**Caenorhabditis elegans irg-1 – Protein irg-1**

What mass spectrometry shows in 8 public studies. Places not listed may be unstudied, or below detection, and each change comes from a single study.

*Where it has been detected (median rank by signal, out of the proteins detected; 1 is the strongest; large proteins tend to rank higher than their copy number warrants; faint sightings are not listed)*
L4 larva | no. 2800 of 6000 (1 study)
whole animal | no. 3700 of 6000 (1 study)

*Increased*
UV-B (60 mJ/cm2, 6 h) vs mock treatment, in whole L1 larvae of Caenorhabditis elegans (wild type N2): 11x (n=5)
UV-B (60 mJ/cm2, 6 h) vs mock treatment, in whole L1 larvae of Caenorhabditis elegans lin-52(n771) mutants: 13x (n=5)
added Hsp17 vs no added chaperone, in soluble fraction of lysate from non-synchronized hsp-17 deletion Caenorhabditis elegans heated at 37 °C: 1.8x (n=4)
added Sip1 vs no added chaperone, in soluble fraction of lysate from non-synchronized hsp-17 deletion Caenorhabditis elegans heated at 37 °C: 2.3x (n=4)
day 5 vs day 1 of adulthood, wild type, in whole adult C. elegans worms: 2.7x (n=4)
day 15 vs day 1 of adulthood, wild type, in whole adult C. elegans worms: 7.5x (n=4)
tif-1A RNAi vs control RNAi at adult day 12, in whole adult Caenorhabditis elegans worms fed E. coli HT115: 2.9x (n=5)
Pseudomonas aeruginosa PA14 infection vs E. coli OP50 in wild-type worms, in whole adult Caenorhabditis elegans wild-type N2 worms: quantified only in N2 PA14 (n=5)
vhl-1(ok161) mutant vs wild type, in young adult Caenorhabditis elegans worms: 11x (n=3)

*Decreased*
daf-2(e1370) vs wild type, both at day 15 of adulthood, in whole adult C. elegans worms: 4.8x (n=4)
ncl-1 RNAi vs control RNAi at adult day 6, in whole adult Caenorhabditis elegans worms fed E. coli HT115: 1.8x (n=5)